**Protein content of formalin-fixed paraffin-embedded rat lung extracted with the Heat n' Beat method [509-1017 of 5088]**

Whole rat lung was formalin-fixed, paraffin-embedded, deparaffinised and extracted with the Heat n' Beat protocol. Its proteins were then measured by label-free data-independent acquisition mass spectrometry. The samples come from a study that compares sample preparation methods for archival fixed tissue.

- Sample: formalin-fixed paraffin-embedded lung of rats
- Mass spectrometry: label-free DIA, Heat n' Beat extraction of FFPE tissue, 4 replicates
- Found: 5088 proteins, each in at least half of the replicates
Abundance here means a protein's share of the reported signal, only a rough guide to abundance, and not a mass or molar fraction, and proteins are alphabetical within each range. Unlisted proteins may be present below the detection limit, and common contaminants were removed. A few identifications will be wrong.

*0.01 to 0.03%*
gene	name
AABR07016623.1	Large ribosomal subunit protein eL28
AABR07021573.2	Uncharacterized protein
Acadl	Long-chain specific acyl-CoA dehydrogenase, mitochondrial
Acat1	Acetyl-CoA acetyltransferase, mitochondrial
Ace	Angiotensin-converting enzyme
Acly	ATP-citrate synthase
Actn3	Actinin alpha 3
Actr1a	Alpha-centractin
Add1	Alpha-adducin
Adh5	Alcohol dehydrogenase class-3
Adk	Adenosine kinase
Afm	Afamin
Aga	N(4)-(Beta-N-acetylglucosaminyl)-L-asparaginase
Agrn	Agrin
Ak3	GTP:AMP phosphotransferase AK3, mitochondrial
Akr1c9	3-alpha-hydroxysteroid dehydrogenase
Akr1e2	1,5-anhydro-D-fructose reductase
Aldh6a1	Methylmalonate-semialdehyde/malonate-semialdehyde dehydrogenase [acylating], mitochondrial
Alyref	Aly/REF export factor
Anpep	Aminopeptidase N
Anxa11	Annexin
Anxa8	Annexin A8
Ap2a2	AP-2 complex subunit alpha-2
Ap2b1	AP-2 complex subunit beta
Apoa2	Apolipoprotein A-II
Aqp1	Aquaporin-1
Aqp5	Aquaporin-5
Arf4	ADP-ribosylation factor 4
Arpc2	Actin-related protein 2/3 complex subunit 2
Atic	Bifunctional purine biosynthesis protein ATIC
Atox1	Copper transport protein ATOX1
Atp5f1c	ATP synthase F(1) complex subunit gamma, mitochondrial
Atp5mf	ATP synthase F(0) complex subunit f, mitochondrial
Atp5pb	ATP synthase peripheral stalk subunit b, mitochondrial
Atp5pd	ATP synthase peripheral stalk subunit d, mitochondrial
Atp5pf	ATP synthase peripheral stalk subunit F6, mitochondrial
Atp6v1a	V-type proton ATPase catalytic subunit A
Atp6v1b2	V-type proton ATPase subunit B, brain isoform
Banf1	Barrier-to-autointegration factor
C4	Complement C4
C9	Complement component C9
Ca4	Carbonic anhydrase 4
Cald1	Caldesmon 1
Calu	Calumenin
Camk2d	Calcium/calmodulin-dependent protein kinase type II subunit delta
Cand1	Cullin-associated NEDD8-dissociated protein 1
Cbr1	Carbonyl reductase [NADPH] 1
Cct6a	T-complex protein 1 subunit zeta
Cct7	T-complex protein 1 subunit eta
Cd34	CD34 antigen isoform 2
Cd47	Leukocyte surface antigen CD47
Cd59	CD59 glycoprotein
Cd9	CD9 antigen
Ckap4	Cytoskeleton-associated protein 4
Clic3	Chloride intracellular channel 3
Cltb	Clathrin light chain B
Cmpk1	UMP-CMP kinase
Col12a1	
Col4a4	Collagen type IV alpha 4 chain
Col6a6	Collagen type VI alpha 6 chain
Copa	Coatomer subunit alpha
Copb1	Coatomer subunit beta
Copb2	Coatomer subunit beta'
Coro1b	Coronin
Coro1c	
Crip1	Cysteine-rich protein 1
Cs	Citrate synthase
Ctnnb1	Catenin beta 1
Ctnnd1	Catenin delta 1
Ctsz	Cathepsin Z
Cttn	Src substrate cortactin
Cyb5r3	NADH-cytochrome b5 reductase 3
Cycs	Cytochrome c, somatic
Cyp4b1	Cytochrome P450 4B1
Dag1	Dystroglycan 1
Dbi	Acyl-CoA-binding protein
Dcn	Decorin
Dctn2	Dynactin subunit 2
Ddah1	N(G),N(G)-dimethylarginine dimethylaminohydrolase 1
Ddah2	Putative hydrolase DDAH2
Ddx3x	RNA helicase
Dnm2	Dynamin-2
Dnm3	Dynamin-3
Dpt	Dermatopontin
Dync1i2	
Dynlrb1	Dynein light chain roadblock-type 1
Ech1	Delta(3,5)-Delta(2,4)-dienoyl-CoA isomerase, mitochondrial
Eci1	Enoyl-CoA delta isomerase 1, mitochondrial
Eef1b2	Elongation factor 1-beta
Eif2s1	Eukaryotic translation initiation factor 2 subunit 1
Eif4a3	Eukaryotic initiation factor 4A-III
Eif5a	Eukaryotic translation initiation factor 5A-1
Eif6	Eukaryotic translation initiation factor 6
Elavl1	ELAV-like protein 1
Elob	Elongin-B
ENSRNOG00000070978	
Epb42	
Erh	Enhancer of rudimentary homolog
Etfb	Electron transfer flavoprotein subunit beta
F2	Prothrombin
Fau	Small ribosomal subunit protein eS30
Fbl	rRNA 2'-O-methyltransferase fibrillarin
Fermt2	FERM domain containing kindlin 2
Flnb	Filamin B
Fth1	
Fubp1	Far upstream element-binding protein 1
G6pc1	
Ganab	Glucosidase II alpha subunit
Gapdh	Glyceraldehyde-3-phosphate dehydrogenase
Gimap4	GIMAP4
Gm2a	Ganglioside GM2 activator
Gnai3	Guanine nucleotide-binding protein G(i) subunit alpha-3
Gnaq	
Gpd1l	Glycerol-3-phosphate dehydrogenase [NAD(+)]
Gpi	Glucose-6-phosphate isomerase
Gprc5a	G protein-coupled receptor, class C, group 5, member A
Gsta5	Glutathione S-transferase alpha-5
Gucy1b1	Guanylate cyclase soluble subunit beta-1
H2ax	
H3-3b	Histone H3.3
H4f3	H1.3 linker histone, cluster member
Haao	3-hydroxyanthranilate 3,4-dioxygenase
Hadhb	Trifunctional enzyme subunit beta, mitochondrial
Hbe2	Epsilon 2 globin
Hdgf	Hepatoma-derived growth factor
Hdlbp	
Hk1	hexokinase
Hmgb2l2	High mobility group protein B2
Hnrnpa0	Heterogeneous nuclear ribonucleoprotein A0
Hnrnph1	Heterogeneous nuclear ribonucleoprotein H2
Hnrnpr	Heterogeneous nuclear ribonucleoprotein Q
Hnrnpul2	Heterogeneous nuclear ribonucleoprotein U-like 2
Hprt1	Hypoxanthine-guanine phosphoribosyltransferase
Hrg	Histidine-rich glycoprotein
Hsd17b4	Peroxisomal multifunctional enzyme type 2
Hspa4	Heat shock 70 kDa protein 4
Hspa9	Stress-70 protein, mitochondrial
Hyou1	Hypoxia up-regulated protein 1
Icam2	Intercellular adhesion molecule 2
Igg-2a	Ig gamma-2A chain C region
Impa1	Inositol-1-monophosphatase
Isg15	Ubiquitin-like protein ISG15
Itih4	Inter-alpha-trypsin inhibitor heavy chain 4
Ivd	Isovaleryl-CoA dehydrogenase, mitochondrial
Khsrp	Far upstream element-binding protein 2
Kng1	Kininogen-1
Kng2	Kininogen 2
Kras	GTPase KRas
Krt18	Keratin, type I cytoskeletal 18
Lama3	Laminin subunit alpha 3
Lama4	Laminin subunit alpha-4
Lamb3	Laminin subunit beta-3
Lap3	Cytosol aminopeptidase
Lims1	LIM and senescent cell antigen-like-containing domain protein
Lmcd1	LIM and cysteine-rich domains protein 1
Lmo7	LIM domain 7
Lpp	Lipoma-preferred partner homolog
Ltbp4	Latent-transforming growth factor beta-binding protein 4
Lxn	Latexin
Man2b2	Ab2-450
Mcpt8	Mast cell protease 8
Mprip	Myosin phosphatase Rho-interacting protein
Mvp	Major vault protein
Myadm	Myeloid-associated differentiation marker
Myh1	Uncharacterized protein
Myo1b	Unconventional myosin-Ib
Myof	Myoferlin
Mypn	Myopalladin
Nap1l1	Nucleosome assembly protein 1-like 1
Ncl	Nucleolin
Ndufv2	NADH dehydrogenase [ubiquinone] flavoprotein 2, mitochondrial
Neb	Nebulin
Nexn	Nexilin (F actin binding protein)
Niban2	Protein Niban 2
Nipsnap2	Glioblastoma amplified sequence
Nnt	
Nono	Non-POU domain-containing octamer-binding protein
Npm1	Nucleophosmin
Nudc	Nuclear migration protein nudC
Nutf2	Nuclear transport factor 2
P20759	Ig gamma-1 chain C region
P56571	ES1 protein homolog, mitochondrial
Pa2g4	Proliferation-associated protein 2G4
Pabpc6	Polyadenylate-binding protein
Palld	Palladin, cytoskeletal associated protein
Pdha1	Pyruvate dehydrogenase E1 component subunit alpha
Pdhb	Pyruvate dehydrogenase E1 component subunit beta, mitochondrial
Pdia4	Protein disulfide-isomerase A4
Pdlim1	PDZ and LIM domain protein 1
Pdlim2	PDZ and LIM domain protein 2
Pgd	6-phosphogluconate dehydrogenase, decarboxylating
Pgls	6-phosphogluconolactonase
Phb1	Prohibitin 1
Phb2	Prohibitin-2
Plg	Plasminogen
Plvap	Plasmalemma vesicle-associated protein
Ppia-ps13	Peptidyl-prolyl cis-trans isomerase
Ppl	Periplakin
Ppp1ca	Serine/threonine-protein phosphatase PP1-alpha catalytic subunit
Ppp2ca	Serine/threonine-protein phosphatase 2A catalytic subunit alpha isoform
Ppp3ca	Protein phosphatase 3 catalytic subunit alpha
Prdx3	Thioredoxin-dependent peroxide reductase, mitochondrial
Prkar1a	cAMP-dependent protein kinase type I-alpha regulatory subunit
Prkcsh	Glucosidase 2 subunit beta
Psma2	Proteasome subunit alpha type-2
Psma4	Proteasome subunit alpha type-4
Psma5	Proteasome subunit alpha type
Psma6	Proteasome subunit alpha type-6
Psmb10	Proteasome subunit beta type-10
Psmb2	Proteasome subunit beta type-2
Psmb4	Proteasome subunit beta type-4
Psmb9	Proteasome subunit beta
Psmc1	26S proteasome regulatory subunit 4
Ptges3	Prostaglandin E synthase 3
Pura	Purine rich element binding protein A
Pygb	Alpha-1,4 glucan phosphorylase
Qki	KH domain-containing RNA-binding protein QKI
Qprt	Nicotinate-nucleotide pyrophosphorylase [carboxylating]
Rab10	small monomeric GTPase
Rab2a	small monomeric GTPase
Rad23b	UV excision repair protein RAD23 homolog B
Rad50	DNA repair protein RAD50
Rala	Ras-related protein Ral-A
Ranbp1	RAN binding protein 1
Rap1a	small monomeric GTPase
Rasip1	Ras-interacting protein 1
Rbm3	RNA-binding protein 3
Rdx	Radixin
Rpl10al1	Ribosomal protein
Rpl21	Large ribosomal subunit protein eL21
Rpl30	Large ribosomal subunit protein eL30
Rpl7-ps3	Ab2-073
Rpn1	Dolichyl-diphosphooligosaccharide--protein glycosyltransferase subunit 1
Rpn2	Dolichyl-diphosphooligosaccharide--protein glycosyltransferase subunit 2
Rps10	Small ribosomal subunit protein eS10
Rps17	Small ribosomal subunit protein eS17
Rps23	Small ribosomal subunit protein uS12
Rps24	Small ribosomal subunit protein eS24
Rps25	Small ribosomal subunit protein eS25
Rras	Ras-related protein R-Ras
Rrbp1	
RT1-Bb	Rano class II histocompatibility antigen, B-1 beta chain
Rtn4	Reticulon-4
Ruvbl2	RuvB-like helicase
S100a10	Protein S100-A10
Scp2	Sterol carrier protein 2
Septin11	Septin-11
Septin14	Septin 14
Septin2	Septin-2
Septin4	Sept4 protein
Serpinb6a	
Serpinb9	
Slc25a4	ADP/ATP translocase 1
Slc25a5	ADP/ATP translocase 2
Slc29a1	Equilibrative nucleoside transporter 1
Snd1	Staphylococcal nuclease domain-containing protein 1
Snrnp70	U1 small nuclear ribonucleoprotein 70 kDa
Snrpb	Small nuclear ribonucleoprotein-associated protein B
Sntb2	Beta-2-syntrophin
Snx1	Sorting nexin-1
Sod2	Superoxide dismutase [Mn], mitochondrial
Src	Proto-oncogene tyrosine-protein kinase Src
Srsf1	Serine/arginine-rich splicing factor 1
Ssr1	Translocon-associated protein subunit alpha
Ssr4	Translocon-associated protein subunit delta
St13	Hsc70-interacting protein
Stip1	Stress-induced-phosphoprotein 1
Stom	
Stx12	Syntaxin-12
Sub1	Activated RNA polymerase II transcriptional coactivator p15
Sumo2	Small ubiquitin-related modifier 2
Susd2	Sushi domain containing 2
Tardbp	TAR DNA-binding protein 43
Tbca	Tubulin-specific chaperone A
Tcp1	T-complex protein 1 subunit alpha
Thbs1	Thrombospondin-1
Tjp1	Tight junction protein ZO-1
Tjp2	Tight junction protein 2
Tmed9	Transmembrane emp24 domain-containing protein 9
Tmod3	Tropomodulin 3
Tmt1a	Thiol methyltransferase 1A
Tspan8	
Tst	Thiosulfate sulfurtransferase
Tubb6	
U2af1	U2 small nuclear RNA auxiliary factor 1
Ube2d3	Ubiquitin-conjugating enzyme E2 D3
Uqcrc1	Cytochrome b-c1 complex subunit 1, mitochondrial
Uqcrc2	Cytochrome b-c1 complex subunit 2, mitochondrial
Vasp	Vasodilator-stimulated phosphoprotein
Vdac1	Non-selective voltage-gated ion channel VDAC1
Vps35	Vacuolar protein sorting-associated protein 35
Vwa5a	von Willebrand factor A domain containing 5A
Vwf	von Willebrand factor
Wars1	Tryptophan--tRNA ligase, cytoplasmic
Ybx1-ps20	Y box binding protein 1, pseudogene 20
Ybx2	Y box binding protein 2
Znrf2	E3 ubiquitin-protein ligase ZNRF2

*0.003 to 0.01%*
gene	protein_name
Ada	Adenosine deaminase
Add3	Gamma-adducin
Adh1	Alcohol dehydrogenase 1
Agt	Angiotensinogen
Akap12	A-kinase anchor protein 12
Akap4	A-kinase anchoring protein 4
Alad	Delta-aminolevulinic acid dehydratase
Aldh3a2	Aldehyde dehydrogenase family 3 member A2
Alpl	Alkaline phosphatase, tissue-nonspecific isozyme
Anxa7	
Ap1b1	AP complex subunit beta
Ap2m1	AP-2 complex subunit mu
Apoc3	Apolipoprotein C-III
Arhgdib	
Arpc1a	Actin-related protein 2/3 complex subunit 1A
Arpc1b	Actin-related protein 2/3 complex subunit 1B
Arrb1	Beta-arrestin-1
Asl	Argininosuccinate lyase
Atp2b4	Plasma membrane calcium-transporting ATPase 4
Atp5me	ATP synthase F(0) complex subunit e, mitochondrial
Atp6v1e1	V-type proton ATPase subunit E 1
Blvra	Biliverdin reductase A
Btf3	Transcription factor BTF3
Calm2	Calmodulin 1
Capg	Macrophage-capping protein
Capza1	F-actin-capping protein subunit alpha-1
Carhsp1	Calcium-regulated heat stable protein 1
Cav2	Caveolin-2
Cbx3	Chromobox 3
Cd36	Platelet glycoprotein 4
Cdh1	Cadherin-1
Cdh5	
Cfb	Complement factor B
Chmp4b	Charged multivesicular body protein 4B
Clu	Clusterin
Cnn2	Calponin
Cnpy2	
Col15a1	Collagen type XV alpha 1 chain
Col5a1	Collagen type V alpha 1 chain
Cox4i1	Cytochrome c oxidase subunit 4 isoform 1, mitochondrial
Cox6c2	Cytochrome c oxidase subunit 6C-2
Cpne3	Copine 3
Crk	Adapter molecule crk
Cspg4	Chondroitin sulfate proteoglycan 4
Ctsb	Cathepsin B
Cyfip1	Cytoplasmic FMR1-interacting protein
Cyrib	CYFIP related Rac1 interactor B
Dars1	Aspartate--tRNA ligase, cytoplasmic
Dbnl	Drebrin-like protein
Ddb1	Damage-specific DNA binding protein 1
Ddx1	ATP-dependent RNA helicase DDX1
Ddx17	
Decr1	2,4-dienoyl-CoA reductase [(3E)-enoyl-CoA-producing], mitochondrial
Dhx9	ATP-dependent RNA helicase A
Dld	Dihydrolipoyl dehydrogenase, mitochondrial
Dpp7	Dipeptidyl peptidase 2
Dpysl3	Dihydropyrimidinase-related protein 3
Dynll1	Dynein light chain 1, cytoplasmic
Echs1	Enoyl-CoA hydratase, mitochondrial
Efhd2	EF-hand domain-containing protein D2
Eif1	Eukaryotic translation initiation factor 1, pseudogene 8
Eif2s3	Eukaryotic translation initiation factor 2 subunit 3, X-linked
Eln	Elastin
Eml2	EMAP like 2
ENSRNOG00000066971	Ig-like domain-containing protein
ENSRNOG00000067079	Ig-like domain-containing protein
Eprs1	Bifunctional glutamate/proline--tRNA ligase
Erp44	
Esyt1	Extended synaptotagmin-1
Ewsr1	RNA-binding protein EWS
F11r	Junctional adhesion molecule A
Fbln1	Fibulin-1
Fermt3	FERM domain containing kindlin 3
Fhod1	Formin homology 2 domain containing 1
Flnc	Filamin-C
Flot1	Flotillin-1
Fmo1	Flavin-containing monooxygenase 1
Fscn1	Fascin
G3bp1	Ras GTPase-activating protein-binding protein 1
G6pdx	Glucose-6-phosphate 1-dehydrogenase
Gars1	Glycine--tRNA ligase
Gc	
Glo1	Lactoylglutathione lyase
Glod4	Glyoxalase domain-containing protein 4
Gna13	Guanine nucleotide-binding protein subunit alpha-13
Gnas	Guanine nucleotide-binding protein G(s) subunit alpha isoforms short
Got1	Aspartate aminotransferase, cytoplasmic
Gp1ba	Platelet glycoprotein Ib alpha chain
Grb2	Growth factor receptor-bound protein 2
Gstt3	Glutathione S-transferase, theta 3
Gyg1	Glycogenin-1
H1-4	Histone H1.4
H1-9	Histone H1.9
Hadha	Trifunctional enzyme subunit alpha, mitochondrial
Hars1	Histidine--tRNA ligase, cytoplasmic
Hmgn5	High mobility group nucleosome-binding domain-containing protein 5
Hnrnph3	Heterogeneous nuclear ribonucleoprotein H3
Hopx	Homeodomain-only protein
Hsd11b1	11-beta-hydroxysteroid dehydrogenase 1
Hsd17b10	3-hydroxyacyl-CoA dehydrogenase type-2
Idh3a	Isocitrate dehydrogenase [NAD] subunit, mitochondrial
Igfbp7	Insulin-like growth factor binding protein 7
Immt	MICOS complex subunit MIC60
Impdh2	Inosine-5'-monophosphate dehydrogenase 2
Ipo5	Importin 5
Itga8	Integrin subunit alpha 8
Jup	Junction plakoglobin
Kars1	Lysine--tRNA ligase
Khdrbs1	KH domain-containing, RNA-binding, signal transduction-associated protein 1
Kif5b	Kinesin-1 heavy chain
Lamc2	Laminin subunit gamma 2
Lbr	Delta(14)-sterol reductase LBR
Lin7c	Protein lin-7 homolog C
Lman2	
Lrp1	Prolow-density lipoprotein receptor-related protein 1
Lsp1	Lymphocyte-specific protein 1
M6pr	Cation-dependent mannose-6-phosphate receptor
Mapk1	Mitogen-activated protein kinase 1
Mapre1	Microtubule-associated protein RP/EB family member 1
Mpst	3-mercaptopyruvate sulfurtransferase
Mtap	S-methyl-5'-thioadenosine phosphorylase
Mtdh	Protein LYRIC
Mtpn	Myotrophin
Myl3	Myosin light chain 3
Myo1d	Unconventional myosin-Id
Ndufs1	
Nebl	
Nherf1	Na(+)/H(+) exchange regulatory cofactor NHE-RF1
Nit1	Deaminated glutathione amidase
Npepps	Aminopeptidase
Oat	Ornithine aminotransferase, mitochondrial
Pabpc1	Polyadenylate-binding protein 1
Pafah1b1	Platelet-activating factor acetylhydrolase IB subunit alpha
Parva	
Pcmt1	Protein-L-isoaspartate(D-aspartate) O-methyltransferase
Pdcd10	Programmed cell death protein 10
Pdcd6ip	Programmed cell death 6-interacting protein
Pde5a	Phosphodiesterase
Pdlim7	PDZ and LIM domain 7
Pepd	Xaa-Pro dipeptidase
Pf4	Platelet factor 4
Pfkp	ATP-dependent 6-phosphofructokinase
Pgm5	Phosphoglucomutase 5
Pgrmc2	Membrane-associated progesterone receptor component 2
Pitpna	Phosphatidylinositol transfer protein alpha isoform
Por	NADPH--cytochrome P450 reductase
Ppa1	
Ppid	Peptidyl-prolyl cis-trans isomerase D
Prkaca	cAMP-dependent protein kinase catalytic subunit alpha
Prkar2a	cAMP-dependent protein kinase type II-alpha regulatory subunit
Prps2	Ribose-phosphate pyrophosphokinase 2
Psmb6	Proteasome subunit beta type-6
Psmc2	26S proteasome regulatory subunit 7
Psmc3	
Psmc5	26S proteasome regulatory subunit 8
Psmc6	26S proteasome regulatory subunit 10B
Psmd11	26S proteasome non-ATPase regulatory subunit 11
Psmd13	26S proteasome non-ATPase regulatory subunit 13
Psmd8	26S proteasome non-ATPase regulatory subunit 8
Psmd9	26S proteasome non-ATPase regulatory subunit 9
Ptk7	Inactive tyrosine-protein kinase 7
Ptma	Prothymosin alpha
Purb	
Q6LED0	Histone H3.1
Qars1	Glutamine--tRNA ligase
Rab6b	Ras-related protein Rab-6B
Rbp1	Retinol-binding protein 1
Rcn1	Reticulocalbin-1
Ruvbl1	RuvB-like 1
Sar1a	
Sarnp	SAP domain-containing ribonucleoprotein
Scpep1	Retinoid-inducible serine carboxypeptidase
Sdha	Succinate dehydrogenase [ubiquinone] flavoprotein subunit, mitochondrial
Serpina3n	Serine protease inhibitor A3N
Serpinc1	Serpin family C member 1
Serping1	Plasma protease C1 inhibitor
Sftpd	Pulmonary surfactant-associated protein D
Slfn5	Schlafen family member 5
Snrpd2	Small nuclear ribonucleoprotein Sm D2
Sntb1	
Sorbs3	
Sp100	SP100 nuclear antigen
Sptbn4	Spectrin, beta, non-erythrocytic 4
Sqor	Sulfide:quinone oxidoreductase, mitochondrial
Stmn1	Stathmin
Suclg1	Succinate--CoA ligase [ADP/GDP-forming] subunit alpha, mitochondrial
Suclg2	Succinate--CoA ligase [GDP-forming] subunit beta, mitochondrial
Syncrip	Heterogeneous nuclear ribonucleoprotein Q
Synm	Synemin
Tgfb1i1	Transforming growth factor beta-1-induced transcript 1 protein
Tmed10	Transmembrane emp24 domain-containing protein 10
Tmed2	Transmembrane emp24 domain-containing protein 2
Tmem109	Voltage-gated monoatomic cation channel TMEM109
Tmem43	Transmembrane protein 43
Tnks1bp1	Tankyrase 1 binding protein 1
Tollip	Toll-interacting protein
Trim28	Transcription intermediary factor 1-beta
Tuba8	Tubulin alpha-8 chain
Tufm	Elongation factor Tu, mitochondrial
U2af2	
Ube2d2b	Ubiquitin-conjugating enzyme E2 D2B
Ubqln1	Ubiquilin 1
Ufm1	Ubiquitin-fold modifier 1
Ugp2	UTP--glucose-1-phosphate uridylyltransferase
Upp1	Uridine phosphorylase
Uqcrfs1	Cytochrome b-c1 complex subunit Rieske, mitochondrial
Uso1	General vesicular transport factor p115
Usp5	Ubiquitin carboxyl-terminal hydrolase
Utrn	Utrophin
Vps26a	VPS26 retromer complex component A
Vta1	
Wasf2	Wiskott-Aldrich syndrome protein family member